**Oryctolagus cuniculus DCTN4 (Dynactin subunit 4)**

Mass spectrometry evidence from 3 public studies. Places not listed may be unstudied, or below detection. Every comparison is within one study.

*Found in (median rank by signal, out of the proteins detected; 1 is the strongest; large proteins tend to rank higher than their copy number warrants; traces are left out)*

heart left ventricle; #2100 of 4300 (1 study)

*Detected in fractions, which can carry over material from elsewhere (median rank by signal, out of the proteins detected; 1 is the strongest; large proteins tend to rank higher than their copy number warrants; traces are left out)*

brain, extracellular vesicles; #430 of 1600 (1 study)

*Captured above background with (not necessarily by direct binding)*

Atp5 presequence-DHFR pull-down vs DHFR alone [anti-DHFR immunoprecipitates from rabbit reticulocyte lysate containing in vitro synthesized DHFR]: quantified only in Atp5-DHFR (n=3)